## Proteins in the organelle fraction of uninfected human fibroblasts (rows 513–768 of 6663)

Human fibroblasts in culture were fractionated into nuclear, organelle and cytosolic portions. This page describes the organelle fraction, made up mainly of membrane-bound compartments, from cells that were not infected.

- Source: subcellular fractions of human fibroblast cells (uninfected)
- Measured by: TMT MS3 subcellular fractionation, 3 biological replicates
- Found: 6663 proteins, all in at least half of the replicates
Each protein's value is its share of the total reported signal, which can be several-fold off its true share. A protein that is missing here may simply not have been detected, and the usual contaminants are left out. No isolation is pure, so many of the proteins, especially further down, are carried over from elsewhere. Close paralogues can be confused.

Tight junction protein 1 (TJP1) [Q07157]: 390 ppm, annotated in: cell membrane and cell junction; Sulfide:quinone oxidoreductase, mitochondrial (SQOR) [Q9Y6N5]: 390 ppm, annotated in: mitochondrion; Ras-related protein Rab-5C (RAB5C) [P51148]: 390 ppm, annotated in: cell membrane and early endosome membrane; Small ribosomal subunit protein uS11 (RPS14) [P62263]: 390 ppm, annotated in: cytoplasm and nucleus; Heterogeneous nuclear ribonucleoproteins A2/B1 (HNRNPA2B1) [P22626]: 390 ppm, annotated in: nucleus and nucleoplasm; Flotillin-2 (FLOT2) [Q14254]: 390 ppm, annotated in: cell membrane and membrane; Alkyldihydroxyacetonephosphate synthase, peroxisomal (AGPS) [O00116]: 390 ppm, annotated in: peroxisome; Collagen alpha-1(V) chain (COL5A1) [P20908]: 390 ppm, annotated in: secreted and extracellular space; Dihydrolipoyllysine-residue succinyltransferase component of 2-oxoglutarate dehydrogenase complex, mitochondrial (DLST) [P36957]: 390 ppm, annotated in: mitochondrion and nucleus; Large ribosomal subunit protein P2 (RPLP2) [P05387]: 390 ppm; WD repeat-containing protein 11 (WDR11) [Q9BZH6]: 390 ppm, annotated in: cytoplasm and cytoskeleton; Disks large homolog 5 (DLG5) [Q8TDM6]: 390 ppm, annotated in: cell junction and cell membrane; Protein PRRC2A (PRRC2A) [P48634]: 390 ppm, annotated in: cytoplasm and nucleus; Prostaglandin G/H synthase 1 (PTGS1) [P23219]: 390 ppm, annotated in: microsome membrane and endoplasmic reticulum; Mitochondrial import inner membrane translocase subunit TIM44 (TIMM44) [O43615]: 390 ppm, annotated in: mitochondrion; Protein phosphatase 1 regulatory subunit 12A (PPP1R12A) [O14974]: 380 ppm, annotated in: cytoplasm and cytoskeleton; Eukaryotic translation initiation factor 3 subunit F (EIF3F) [O00303]: 380 ppm, annotated in: cytoplasm; Eukaryotic translation initiation factor 3 subunit G (EIF3G) [O75821]: 380 ppm, annotated in: cytoplasm and nucleus; Barrier-to-autointegration factor (BANF1) [O75531]: 380 ppm, annotated in: nucleus and chromosome; 10 kDa heat shock protein, mitochondrial (HSPE1) [P61604]: 380 ppm, annotated in: mitochondrion; Ras suppressor protein 1 (RSU1) [Q15404]: 380 ppm; ATP synthase peripheral stalk subunit d, mitochondrial (ATP5PD) [O75947]: 380 ppm, annotated in: mitochondrion.
Guanine nucleotide-binding protein G(i) subunit alpha-2 (GNAI2) [P04899]: 380 ppm, annotated in: cytoplasm and cytoskeleton; Hepatocyte growth factor receptor (MET) [P08581]: 380 ppm, annotated in: membrane and secreted; Heat shock protein 75 kDa, mitochondrial (TRAP1) [Q12931]: 380 ppm, annotated in: mitochondrion; Tyrosine-protein phosphatase non-receptor type 13 (PTPN13) [Q12923]: 380 ppm, annotated in: cytoplasm and cytoskeleton; Zinc finger CCCH domain-containing protein 7A (ZC3H7A) [Q8IWR0]: 380 ppm, annotated in: nucleus; Ectonucleotide pyrophosphatase/phosphodiesterase family member 1 (ENPP1) [P22413]: 380 ppm, annotated in: cell membrane and basolateral cell membrane; Fibronectin type-III domain-containing protein 3A (FNDC3A) [Q9Y2H6]: 380 ppm, annotated in: Golgi; Serine--tRNA ligase, cytoplasmic (SARS1) [P49591]: 380 ppm, annotated in: cytoplasm and nucleus; Cytochrome b-c1 complex subunit 1, mitochondrial (UQCRC1) [P31930]: 380 ppm, annotated in: mitochondrion; Chloride intracellular channel protein 4 (CLIC4) [Q9Y696]: 380 ppm, annotated in: cytoplasm and cytoskeleton; Endoplasmic reticulum transmembrane helix translocase (ATP13A1) [Q9HD20]: 380 ppm, annotated in: endoplasmic reticulum; AP-2 complex subunit alpha-2 (AP2A2) [O94973]: 380 ppm, annotated in: cell membrane and membrane; Condensin complex subunit 1 (NCAPD2) [Q15021]: 380 ppm, annotated in: nucleus and cytoplasm; Serine/threonine-protein kinase TAO3 (TAOK3) [Q9H2K8]: 380 ppm, annotated in: cytoplasm and cell membrane; Interferon-induced, double-stranded RNA-activated protein kinase (EIF2AK2) [P19525]: 380 ppm, annotated in: cytoplasm and nucleus; Matrix metalloproteinase-14 (MMP14) [P50281]: 380 ppm, annotated in: cell membrane and melanosome; Isoleucine--tRNA ligase, cytoplasmic (IARS1) [P41252]: 380 ppm, annotated in: cytoplasm and cytosol; Enoyl-CoA hydratase, mitochondrial (ECHS1) [P30084]: 380 ppm, annotated in: mitochondrion; Cartilage-associated protein (CRTAP) [O75718]: 380 ppm, annotated in: secreted and extracellular space; Nucleoprotein TPR (TPR) [P12270]: 380 ppm, annotated in: nucleus and nuclear pore complex; Glycylpeptide N-tetradecanoyltransferase 1 (NMT1) [P30419]: 380 ppm, annotated in: cytoplasm and cytosol; Ataxin-2 (ATXN2) [Q99700]: 380 ppm, annotated in: cytoplasm.
Golgin subfamily A member 3 (GOLGA3) [Q08378]: 380 ppm, annotated in: cytoplasm and Golgi; Raftlin (RFTN1) [Q14699]: 370 ppm, annotated in: cell membrane and cytoplasm; Glutathione S-transferase kappa 1 (GSTK1) [Q9Y2Q3]: 370 ppm, annotated in: peroxisome; 26S proteasome regulatory subunit 6A (PSMC3) [P17980]: 370 ppm, annotated in: cytoplasm and nucleus; Translationally-controlled tumor protein (TPT1) [P13693]: 370 ppm, annotated in: cytoplasm; Cullin-associated NEDD8-dissociated protein 1 (CAND1) [Q86VP6]: 370 ppm, annotated in: cytoplasm and nucleus; Protein mono-ADP-ribosyltransferase PARP14 (PARP14) [Q460N5]: 370 ppm, annotated in: nucleus and cytoplasm; N-alpha-acetyltransferase 15, NatA auxiliary subunit (NAA15) [Q9BXJ9]: 370 ppm, annotated in: cytoplasm and nucleus; Ankyrin repeat and LEM domain-containing protein 2 (ANKLE2) [Q86XL3]: 370 ppm, annotated in: endoplasmic reticulum; Putative phospholipase B-like 2 (PLBD2) [Q8NHP8]: 370 ppm, annotated in: lysosome; Splicing factor, proline- and glutamine-rich (SFPQ) [P23246]: 370 ppm, annotated in: nucleus and cytoplasm; Malectin (MLEC) [Q14165]: 370 ppm, annotated in: endoplasmic reticulum; Cadherin-2 (CDH2) [P19022]: 370 ppm, annotated in: cell membrane and sarcolemma; Heterogeneous nuclear ribonucleoprotein L (HNRNPL) [P14866]: 370 ppm, annotated in: nucleus and nucleoplasm; Far upstream element-binding protein 3 (FUBP3) [Q96I24]: 370 ppm, annotated in: nucleus; Histidine--tRNA ligase, cytoplasmic (HARS1) [P12081]: 370 ppm, annotated in: cytoplasm; Serine/threonine-protein kinase N2 (PKN2) [Q16513]: 370 ppm, annotated in: cytoplasm and nucleus; Serine/threonine-protein kinase SMG1 (SMG1) [Q96Q15]: 370 ppm, annotated in: nucleus and cytoplasm; Neurofibromin (NF1) [P21359]: 370 ppm, annotated in: nucleus and nucleolus; Sodium/potassium-transporting ATPase subunit beta-3 (ATP1B3) [P54709]: 370 ppm, annotated in: apical cell membrane and basolateral cell membrane; Cytochrome b-c1 complex subunit 2, mitochondrial (UQCRC2) [P22695]: 370 ppm, annotated in: mitochondrion; Nesprin-2 (SYNE2) [Q8WXH0]: 370 ppm, annotated in: nucleus and sarcoplasmic reticulum membrane.
Engulfment and cell motility protein 2 (ELMO2) [Q96JJ3]: 370 ppm, annotated in: cytoplasm and cytosol; Phosphoenolpyruvate carboxykinase [GTP], mitochondrial (PCK2) [Q16822]: 370 ppm, annotated in: mitochondrion; Large ribosomal subunit protein eL28 (RPL28) [P46779]: 370 ppm, annotated in: cytoplasm; CAAX prenyl protease 1 homolog (ZMPSTE24) [O75844]: 370 ppm, annotated in: endoplasmic reticulum and nucleus; Disintegrin and metalloproteinase domain-containing protein 9 (ADAM9) [Q13443]: 370 ppm, annotated in: cell membrane and secreted; Lysosomal protective protein (CTSA) [P10619]: 370 ppm, annotated in: lysosome; Unconventional myosin-XVIIIa (MYO18A) [Q92614]: 370 ppm, annotated in: Golgi and cytoplasm; POTE ankyrin domain family member I (POTEI) [P0CG38]: 370 ppm; Importin subunit beta-1 (KPNB1) [Q14974]: 360 ppm, annotated in: cytoplasm and nucleus; Protein flightless-1 homolog (FLII) [Q13045]: 360 ppm, annotated in: nucleus and cytoplasm; Microtubule cross-linking factor 1 (MTCL1) [Q9Y4B5]: 360 ppm, annotated in: lateral cell membrane and apical cell membrane; 2,4-dienoyl-CoA reductase [(3E)-enoyl-CoA-producing], mitochondrial (DECR1) [Q16698]: 360 ppm, annotated in: mitochondrion; STE20-like serine/threonine-protein kinase (SLK) [Q9H2G2]: 360 ppm, annotated in: cytoplasm; Hydroxysteroid dehydrogenase-like protein 2 (HSDL2) [Q6YN16]: 360 ppm, annotated in: peroxisome and mitochondrion; E3 ubiquitin/ISG15 ligase TRIM25 (TRIM25) [Q14258]: 360 ppm, annotated in: cytoplasm and stress granule; Ornithine aminotransferase, mitochondrial (OAT) [P04181]: 360 ppm, annotated in: mitochondrion; Synaptic vesicle membrane protein VAT-1 homolog (VAT1) [Q99536]: 360 ppm, annotated in: cytoplasm and mitochondrion; Guanine nucleotide-binding protein G(s) subunit alpha isoforms XLas (GNAS) [Q5JWF2]: 360 ppm, annotated in: cell membrane and apical cell membrane; Collagen alpha-2(V) chain (COL5A2) [P05997]: 360 ppm, annotated in: secreted and extracellular space; E3 ubiquitin-protein ligase listerin (LTN1) [O94822]: 360 ppm, annotated in: cytoplasm and cytosol; Vacuolar protein sorting-associated protein 53 homolog (VPS53) [Q5VIR6]: 360 ppm, annotated in: Golgi and endosome membrane; Anoctamin-10 (ANO10) [Q9NW15]: 360 ppm, annotated in: cell membrane.
Protein O-mannosyl-transferase TMTC3 (TMTC3) [Q6ZXV5]: 360 ppm, annotated in: membrane and endoplasmic reticulum; ADP/ATP translocase 2 (SLC25A5) [P05141]: 360 ppm, annotated in: mitochondrion and membrane; Zinc finger CCCH domain-containing protein 15 (ZC3H15) [Q8WU90]: 360 ppm, annotated in: cytoplasm and nucleus; Protein Niban 2 (NIBAN2) [Q96TA1]: 360 ppm, annotated in: cytoplasm and cytosol; Multifunctional procollagen lysine hydroxylase and glycosyltransferase LH3 (PLOD3) [O60568]: 360 ppm, annotated in: rough endoplasmic reticulum and endoplasmic reticulum; Poly [ADP-ribose] polymerase 1 (PARP1) [P09874]: 350 ppm, annotated in: chromosome and nucleus; Aldehyde dehydrogenase, mitochondrial (ALDH2) [P05091]: 350 ppm, annotated in: mitochondrion; Nexilin (NEXN) [Q0ZGT2]: 350 ppm, annotated in: cytoplasm and cytoskeleton; Integrin alpha-3 (ITGA3) [P26006]: 350 ppm, annotated in: cell membrane and cell projection; Phosphatidylinositol-binding clathrin assembly protein (PICALM) [Q13492]: 350 ppm, annotated in: cell membrane and membrane; Adipocyte plasma membrane-associated protein (APMAP) [Q9HDC9]: 350 ppm, annotated in: membrane; GrpE protein homolog 1, mitochondrial (GRPEL1) [Q9HAV7]: 350 ppm, annotated in: mitochondrion; Lysosomal acid glucosylceramidase (GBA1) [P04062]: 350 ppm, annotated in: lysosome; CLIP-associating protein 2 (CLASP2) [O75122]: 350 ppm, annotated in: cytoplasm and cytoskeleton; 3-hydroxyacyl-CoA dehydrogenase type-2 (HSD17B10) [Q99714]: 350 ppm, annotated in: mitochondrion; Catechol O-methyltransferase (COMT) [P21964]: 350 ppm, annotated in: cytoplasm and cell membrane; BAR/IMD domain-containing adapter protein 2 (BAIAP2) [Q9UQB8]: 350 ppm, annotated in: cytoplasm and membrane; Cysteine-rich motor neuron 1 protein (CRIM1) [Q9NZV1]: 350 ppm, annotated in: secreted and cell membrane; Tyrosine-protein phosphatase non-receptor type 1 (PTPN1) [P18031]: 350 ppm, annotated in: endoplasmic reticulum; Leucyl-cystinyl aminopeptidase (LNPEP) [Q9UIQ6]: 350 ppm, annotated in: cell membrane and secreted; eIF-2-alpha kinase GCN2 (EIF2AK4) [Q9P2K8]: 350 ppm, annotated in: cytoplasm; Ras GTPase-activating-like protein IQGAP3 (IQGAP3) [Q86VI3]: 350 ppm.
Exocyst complex component 4 (EXOC4) [Q96A65]: 350 ppm, annotated in: midbody and midbody ring; Transmembrane protein 43 (TMEM43) [Q9BTV4]: 350 ppm, annotated in: endoplasmic reticulum and nucleus; Calponin-2 (CNN2) [Q99439]: 350 ppm; Signal transducer and activator of transcription 1-alpha/beta (STAT1) [P42224]: 350 ppm, annotated in: cytoplasm and nucleus; Complex I assembly factor ACAD9, mitochondrial (ACAD9) [Q9H845]: 350 ppm, annotated in: mitochondrion; Ubiquitin carboxyl-terminal hydrolase 9X (USP9X) [Q93008]: 350 ppm, annotated in: cytoplasm and cytosol; Rho GTPase-activating protein 35 (ARHGAP35) [Q9NRY4]: 350 ppm, annotated in: cytoplasm and cytoskeleton; EH domain-containing protein 4 (EHD4) [Q9H223]: 350 ppm, annotated in: early endosome membrane and recycling endosome membrane; Gem-associated protein 5 (GEMIN5) [Q8TEQ6]: 350 ppm, annotated in: nucleus and nucleoplasm; ATP-binding cassette sub-family D member 3 (ABCD3) [P28288]: 350 ppm, annotated in: peroxisome; Pyruvate dehydrogenase E1 component subunit beta, mitochondrial (PDHB) [P11177]: 350 ppm, annotated in: mitochondrion; Disabled homolog 2 (DAB2) [P98082]: 340 ppm, annotated in: cytoplasm and cytoplasmic vesicle; Endoplasmic reticulum aminopeptidase 1 (ERAP1) [Q9NZ08]: 340 ppm, annotated in: endoplasmic reticulum; Platelet-derived growth factor receptor beta (PDGFRB) [P09619]: 340 ppm, annotated in: cell membrane and cytoplasmic vesicle; Inositol 1,4,5-trisphosphate-gated calcium channel ITPR3 (ITPR3) [Q14573]: 340 ppm, annotated in: endoplasmic reticulum and cytoplasmic vesicle; 45 kDa calcium-binding protein (SDF4) [Q9BRK5]: 340 ppm, annotated in: Golgi and cytoplasm; Sorting and assembly machinery component 50 homolog (SAMM50) [Q9Y512]: 340 ppm, annotated in: mitochondrion and cytoplasm; Actin-related protein 2/3 complex subunit 2 (ARPC2) [O15144]: 340 ppm, annotated in: cytoplasm and cytoskeleton; CDK5 regulatory subunit-associated protein 3 (CDK5RAP3) [Q96JB5]: 340 ppm, annotated in: endoplasmic reticulum and cytoplasm; Ras-related protein Rab-6A (RAB6A) [P20340]: 340 ppm, annotated in: Golgi and cytoplasmic vesicle; Vacuolar protein sorting-associated protein 41 homolog (VPS41) [P49754]: 340 ppm, annotated in: endosome membrane and late endosome membrane; Calpain-2 catalytic subunit (CAPN2) [P17655]: 340 ppm, annotated in: cytoplasm and cell membrane.
Centromere/kinetochore protein zw10 homolog (ZW10) [O43264]: 340 ppm, annotated in: cytoplasm and endoplasmic reticulum; Ras-related protein Ral-B (RALB) [P11234]: 340 ppm, annotated in: cell membrane and midbody; Ran GTPase-activating protein 1 (RANGAP1) [P46060]: 340 ppm, annotated in: cytoplasm and nucleus; Nestin (NES) [P48681]: 340 ppm; Eukaryotic peptide chain release factor GTP-binding subunit ERF3A (GSPT1) [P15170]: 340 ppm; Thioredoxin-dependent peroxide reductase, mitochondrial (PRDX3) [P30048]: 340 ppm, annotated in: mitochondrion and cytoplasm; MAP7 domain-containing protein 1 (MAP7D1) [Q3KQU3]: 340 ppm, annotated in: cytoplasm and cytoskeleton; Small ribosomal subunit protein uS7 (RPS5) [P46782]: 340 ppm, annotated in: cytoplasm and nucleus; 1-phosphatidylinositol 4,5-bisphosphate phosphodiesterase beta-3 (PLCB3) [Q01970]: 340 ppm, annotated in: cytoplasm and membrane; N-alpha-acetyltransferase 25, NatB auxiliary subunit (NAA25) [Q14CX7]: 340 ppm, annotated in: cytoplasm; Calcyclin-binding protein (CACYBP) [Q9HB71]: 340 ppm, annotated in: nucleus and cytoplasm; Neuropilin-1 (NRP1) [O14786]: 340 ppm, annotated in: secreted and mitochondrion; CAP-Gly domain-containing linker protein 1 (CLIP1) [P30622]: 330 ppm, annotated in: cytoplasm and cytoskeleton; Neuron navigator 1 (NAV1) [Q8NEY1]: 330 ppm, annotated in: cytoplasm and cytoskeleton; 3-ketoacyl-CoA thiolase, mitochondrial (ACAA2) [P42765]: 330 ppm, annotated in: mitochondrion; Myosin-11 (MYH11) [P35749]: 330 ppm, annotated in: melanosome; Cytochrome c (CYCS) [P99999]: 330 ppm, annotated in: mitochondrion; Aspartate--tRNA ligase, cytoplasmic (DARS1) [P14868]: 330 ppm, annotated in: cytoplasm and cytosol; Ras-related protein Rab-14 (RAB14) [P61106]: 330 ppm, annotated in: recycling endosome and early endosome membrane; Succinate dehydrogenase [ubiquinone] flavoprotein subunit, mitochondrial (SDHA) [P31040]: 330 ppm, annotated in: mitochondrion; Oxysterol-binding protein-related protein 8 (OSBPL8) [Q9BZF1]: 330 ppm, annotated in: endoplasmic reticulum and nucleus; Calcium-transporting ATPase type 2C member 1 (ATP2C1) [P98194]: 330 ppm, annotated in: Golgi.
Discoidin domain-containing receptor 2 (DDR2) [Q16832]: 330 ppm, annotated in: cell membrane; Hyaluronan mediated motility receptor (HMMR) [O75330]: 330 ppm, annotated in: cell surface and cytoplasm; Coiled-coil domain-containing protein 80 (CCDC80) [Q76M96]: 330 ppm, annotated in: secreted and extracellular space; Ankyrin repeat and KH domain-containing protein 1 (ANKHD1) [Q8IWZ3]: 330 ppm, annotated in: cytoplasm; Electron transfer flavoprotein subunit beta (ETFB) [P38117]: 330 ppm, annotated in: mitochondrion; Large ribosomal subunit protein eL42 (RPL36A) [P83881]: 330 ppm, annotated in: cytoplasm; Dolichyl-diphosphooligosaccharide--protein glycosyltransferase subunit STT3A (STT3A) [P46977]: 330 ppm, annotated in: endoplasmic reticulum; Ras-related protein Rab-1B (RAB1B) [Q9H0U4]: 330 ppm, annotated in: cytoplasm and membrane; Microtubule cross-linking factor 2 (MTCL2) [O94964]: 330 ppm, annotated in: cytoplasm and cytoskeleton; Dihydrolipoyllysine-residue acetyltransferase component of pyruvate dehydrogenase complex, mitochondrial (DLAT) [P10515]: 330 ppm, annotated in: mitochondrion; RNA-binding protein FXR2 (FXR2) [P51116]: 330 ppm, annotated in: cytoplasm and cytoplasmic ribonucleoprotein granule; Acyl-coenzyme A thioesterase 9, mitochondrial (ACOT9) [Q9Y305]: 330 ppm, annotated in: mitochondrion; tRNA methyltransferase 10 homolog C (TRMT10C) [Q7L0Y3]: 330 ppm, annotated in: mitochondrion; Bifunctional methylenetetrahydrofolate dehydrogenase/cyclohydrolase, mitochondrial (MTHFD2) [P13995]: 330 ppm, annotated in: mitochondrion; Pleckstrin homology-like domain family B member 1 (PHLDB1) [Q86UU1]: 330 ppm; SEC23-interacting protein (SEC23IP) [Q9Y6Y8]: 330 ppm, annotated in: cytoplasmic vesicle and copii-coated vesicle membrane; Alpha-aminoadipic semialdehyde dehydrogenase (ALDH7A1) [P49419]: 330 ppm, annotated in: cytoplasm and cytosol; Stress-induced-phosphoprotein 1 (STIP1) [P31948]: 330 ppm, annotated in: cytoplasm and nucleus; Prolyl 3-hydroxylase 3 (P3H3) [Q8IVL6]: 330 ppm, annotated in: endoplasmic reticulum; Complement component 1 Q subcomponent-binding protein, mitochondrial (C1QBP) [Q07021]: 320 ppm, annotated in: mitochondrion and nucleus; Cadherin-11 (CDH11) [P55287]: 320 ppm, annotated in: cell membrane; Syntaxin-binding protein 3 (STXBP3) [O00186]: 320 ppm, annotated in: cytoplasm and cytosol.
VPS35 endosomal protein-sorting factor-like (VPS35L) [Q7Z3J2]: 320 ppm, annotated in: membrane and endosome; Integrin alpha-6 (ITGA6) [P23229]: 320 ppm, annotated in: cell membrane; Ribosome maturation protein SBDS (SBDS) [Q9Y3A5]: 320 ppm, annotated in: cytoplasm and nucleus; A disintegrin and metalloproteinase with thrombospondin motifs 1 (ADAMTS1) [Q9UHI8]: 320 ppm, annotated in: secreted and extracellular space; Vascular endothelial growth factor receptor 1 (FLT1) [P17948]: 320 ppm, annotated in: cell membrane and endosome; Heterogeneous nuclear ribonucleoprotein A1 (HNRNPA1) [P09651]: 320 ppm, annotated in: nucleus and cytoplasm; Adenylyl cyclase-associated protein 1 (CAP1) [Q01518]: 320 ppm, annotated in: cell membrane; Probable ATP-dependent RNA helicase DDX17 (DDX17) [Q92841]: 320 ppm, annotated in: nucleus and nucleolus; Coatomer subunit delta (ARCN1) [P48444]: 320 ppm, annotated in: cytoplasm and Golgi; Lysosomal alpha-mannosidase (MAN2B1) [O00754]: 320 ppm, annotated in: lysosome; Elongation factor G, mitochondrial (GFM1) [Q96RP9]: 320 ppm, annotated in: mitochondrion; Adenylate kinase 2, mitochondrial (AK2) [P54819]: 320 ppm, annotated in: mitochondrion; Sickle tail protein homolog (KIAA1217) [Q5T5P2]: 320 ppm, annotated in: cytoplasm and cytoskeleton; Eukaryotic initiation factor 4A-III (EIF4A3) [P38919]: 320 ppm, annotated in: nucleus and cytoplasm; Protein enabled homolog (ENAH) [Q8N8S7]: 320 ppm, annotated in: cytoplasm and cytoskeleton; Zinc finger CCCH-type antiviral protein 1 (ZC3HAV1) [Q7Z2W4]: 320 ppm, annotated in: cytoplasm and nucleus; General vesicular transport factor p115 (USO1) [O60763]: 320 ppm, annotated in: cytoplasm and cytosol; LIM and senescent cell antigen-like-containing domain protein 1 (LIMS1) [P48059]: 320 ppm, annotated in: cell junction and focal adhesion; Glycogen [starch] synthase, muscle (GYS1) [P13807]: 320 ppm; Acylglycerol kinase, mitochondrial (AGK) [Q53H12]: 320 ppm, annotated in: mitochondrion; Ribosomal protein uL24-like (RPL26L1) [Q9UNX3]: 320 ppm; Erlin-2 (ERLIN2) [O94905]: 310 ppm, annotated in: endoplasmic reticulum.
Large ribosomal subunit protein uL10 (RPLP0) [P05388]: 310 ppm, annotated in: nucleus and cytoplasm; Glutamine--tRNA ligase (QARS1) [P47897]: 310 ppm, annotated in: cytoplasm and cytosol; 116 kDa U5 small nuclear ribonucleoprotein component (EFTUD2) [Q15029]: 310 ppm, annotated in: nucleus; Exocyst complex component 1 (EXOC1) [Q9NV70]: 310 ppm, annotated in: midbody and midbody ring; Eukaryotic translation initiation factor 5A-1 (EIF5A) [P63241]: 310 ppm, annotated in: cytoplasm and nucleus; Signal recognition particle subunit SRP72 (SRP72) [O76094]: 310 ppm, annotated in: cytoplasm and endoplasmic reticulum; Voltage-dependent calcium channel subunit alpha-2/delta-1 (CACNA2D1) [P54289]: 310 ppm, annotated in: membrane and cell membrane; Unconventional myosin-IXb (MYO9B) [Q13459]: 310 ppm, annotated in: cytoplasm and cell cortex; Galectin-3 (LGALS3) [P17931]: 310 ppm, annotated in: cytoplasm and nucleus; Protein Wnt-5a (WNT5A) [P41221]: 310 ppm, annotated in: secreted and extracellular space; 26S proteasome non-ATPase regulatory subunit 2 (PSMD2) [Q13200]: 310 ppm; Transportin-1 (TNPO1) [Q92973]: 310 ppm, annotated in: cytoplasm and nucleus; Adhesion G protein-coupled receptor E5 (ADGRE5) [P48960]: 310 ppm, annotated in: cell membrane and secreted; E3 ubiquitin-protein ligase HUWE1 (HUWE1) [Q7Z6Z7]: 310 ppm, annotated in: cytoplasm and nucleus; Collagen alpha-1(XIV) chain (COL14A1) [Q05707]: 310 ppm, annotated in: secreted and extracellular space; Heterogeneous nuclear ribonucleoprotein A3 (HNRNPA3) [P51991]: 310 ppm, annotated in: nucleus; Kinesin-like protein KIF23 (KIF23) [Q02241]: 310 ppm, annotated in: nucleus and cytoplasm; ADP-ribosylation factor-like protein 8B (ARL8B) [Q9NVJ2]: 310 ppm, annotated in: late endosome membrane and lysosome; Serine/threonine-protein phosphatase 2A 65 kDa regulatory subunit A alpha isoform (PPP2R1A) [P30153]: 310 ppm, annotated in: cytoplasm and nucleus; DNA (cytosine-5)-methyltransferase 1 (DNMT1) [P26358]: 310 ppm, annotated in: nucleus; Lysyl oxidase homolog 2 (LOXL2) [Q9Y4K0]: 310 ppm, annotated in: secreted and extracellular space; Kinesin-like protein KIF11 (KIF11) [P52732]: 310 ppm, annotated in: cytoplasm and cytoskeleton.
Ras-related protein Rap-1A (RAP1A) [P62834]: 310 ppm, annotated in: cell membrane and cytoplasm; Gelsolin (GSN) [P06396]: 310 ppm, annotated in: cytoplasm and cytoskeleton; Vacuolar protein sorting-associated protein 45 (VPS45) [Q9NRW7]: 310 ppm, annotated in: Golgi and endosome membrane; Alpha-soluble NSF attachment protein (NAPA) [P54920]: 310 ppm, annotated in: cell membrane; Developmentally-regulated GTP-binding protein 1 (DRG1) [Q9Y295]: 310 ppm, annotated in: nucleus and cytoplasm; Serine palmitoyltransferase 1 (SPTLC1) [O15269]: 300 ppm, annotated in: endoplasmic reticulum; Soluble calcium-activated nucleotidase 1 (CANT1) [Q8WVQ1]: 300 ppm, annotated in: endoplasmic reticulum and Golgi; Small ribosomal subunit protein eS28 (RPS28) [P62857]: 300 ppm, annotated in: cytoplasm and cytosol; Phenylalanine--tRNA ligase alpha subunit (FARSA) [Q9Y285]: 300 ppm, annotated in: cytoplasm; ATP-dependent DNA helicase Q1 (RECQL) [P46063]: 300 ppm, annotated in: nucleus; Probable ATP-dependent RNA helicase DDX5 (DDX5) [P17844]: 300 ppm, annotated in: nucleus and nucleolus; Lysine--tRNA ligase (KARS1) [Q15046]: 300 ppm, annotated in: cytoplasm and cytosol; Enoyl-CoA delta isomerase 2 (ECI2) [O75521]: 300 ppm, annotated in: mitochondrion and peroxisome; Perilipin-3 (PLIN3) [O60664]: 300 ppm, annotated in: lipid droplet and endosome membrane; AP-1 complex subunit beta-1 (AP1B1) [Q10567]: 300 ppm, annotated in: Golgi and cytoplasmic vesicle; Non-selective voltage-gated ion channel VDAC3 (VDAC3) [Q9Y277]: 300 ppm, annotated in: mitochondrion and membrane; Valine--tRNA ligase (VARS1) [P26640]: 300 ppm; Large ribosomal subunit protein mL39 (MRPL39) [Q9NYK5]: 300 ppm, annotated in: mitochondrion; ATP-dependent DNA/RNA helicase DHX36 (DHX36) [Q9H2U1]: 300 ppm, annotated in: nucleus and cytoplasm; Low-density lipoprotein receptor (LDLR) [P01130]: 300 ppm, annotated in: cell membrane and membrane; N-acetylglucosamine-6-sulfatase (GNS) [P15586]: 300 ppm, annotated in: lysosome; Golgi-resident adenosine 3',5'-bisphosphate 3'-phosphatase (BPNT2) [Q9NX62]: 300 ppm, annotated in: Golgi.
Medium-chain specific acyl-CoA dehydrogenase, mitochondrial (ACADM) [P11310]: 300 ppm, annotated in: mitochondrion; Protein O-glucosyltransferase 3 (POGLUT3) [Q7Z4H8]: 300 ppm, annotated in: endoplasmic reticulum; Afadin (AFDN) [P55196]: 300 ppm, annotated in: cell junction and adherens junction; Actin-related protein 2 (ACTR2) [P61160]: 300 ppm, annotated in: cytoplasm and cytoskeleton; Patatin-like phospholipase domain-containing protein 6 (PNPLA6) [Q8IY17]: 300 ppm, annotated in: endoplasmic reticulum; Isocitrate dehydrogenase [NAD] subunit alpha, mitochondrial (IDH3A) [P50213]: 300 ppm, annotated in: mitochondrion; E3 ubiquitin-protein ligase HECTD1 (HECTD1) [Q9ULT8]: 300 ppm; Peptidyl-prolyl cis-trans isomerase FKBP8 (FKBP8) [Q14318]: 300 ppm, annotated in: mitochondrion; Protein S100-A10 (S100A10) [P60903]: 300 ppm; Vacuolar protein sorting-associated protein 11 homolog (VPS11) [Q9H270]: 300 ppm, annotated in: endosome and late endosome membrane; 26S proteasome non-ATPase regulatory subunit 12 (PSMD12) [O00232]: 300 ppm; Lumican (LUM) [P51884]: 300 ppm, annotated in: secreted and extracellular space; Nascent polypeptide-associated complex subunit alpha, muscle-specific form (NACA) [E9PAV3]: 300 ppm, annotated in: cytoplasm and nucleus; Kinesin-like protein KIF2C (KIF2C) [Q99661]: 300 ppm, annotated in: cytoplasm and cytoskeleton.